flgG Flagellar basal-body rod protein FlgG, Escherichia coli

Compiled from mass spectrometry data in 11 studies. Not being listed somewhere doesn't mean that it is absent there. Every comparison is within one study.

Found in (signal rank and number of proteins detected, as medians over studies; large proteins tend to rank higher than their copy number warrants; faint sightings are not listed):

  cultured cells [#920 of 1800 (9 studies, middle half 690 to 1100)]

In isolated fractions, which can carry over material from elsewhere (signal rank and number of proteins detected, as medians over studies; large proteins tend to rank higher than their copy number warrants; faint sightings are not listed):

  cultured cells, extracellular vesicles [#98 of 750 (1 study)]

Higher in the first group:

  Escherichia coli W3110 Δrha cells carrying a rhamnose-inducible expression vector, grown in LB | periplasmic hGH production (DsbA signal peptide) vs empty vector | 1.9× (n=3)
  Escherichia coli W3110 Δrha cells carrying a rhamnose-inducible expression vector, grown in LB | periplasmic hGH production (Hbp signal peptide) vs empty vector | 3× (n=3)
  Escherichia coli W3110 Δrha cells carrying a rhamnose-inducible expression vector, grown in LB | periplasmic hGH production (OmpA signal peptide) vs empty vector | 2.5× (n=3)
  Escherichia coli K-12 MG1655 cells grown in Gutnick minimal medium and nitrogen-starved for 24 h | hfq deletion vs wild type | 6× (n=3)

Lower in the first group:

  Escherichia coli BW25113 cells grown in Mueller Hinton broth, exponential phase | tolC ybjP double deletion vs wild type, exponential phase | quantified only in WT exponential (n=3)
  Escherichia coli BW25113 cells grown in Mueller Hinton broth, stationary phase | tolC ybjP double deletion vs wild type, stationary phase | quantified only in WT stationary (n=3)

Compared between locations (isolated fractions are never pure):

  Escherichia coli cultured cells | outer membrane vesicles vs parent whole bacteria | quantified only in OMVs (n=3)